Pcif1, FI17508p1, Drosophila melanogaster

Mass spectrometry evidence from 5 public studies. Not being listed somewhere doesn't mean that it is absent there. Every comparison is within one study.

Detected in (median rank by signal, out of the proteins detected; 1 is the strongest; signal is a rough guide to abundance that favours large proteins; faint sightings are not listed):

* S2R+ cells: rank 2100 of 4200 (1 study)
* head: rank 3200 of 5800 (2 studies, 3000 to 3400)

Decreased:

* dissected guts of adult female Drosophila melanogaster; P. entomophila infection (16 h) vs uninfected: 2.8× (n=5)
* indirect flight muscles of adult Drosophila melanogaster; salm knockdown vs wild type: 18× (n=2)

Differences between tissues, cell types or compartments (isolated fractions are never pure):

* Drosophila melanogaster; jump muscle vs flight muscle: quantified only in Flight muscle (n=2)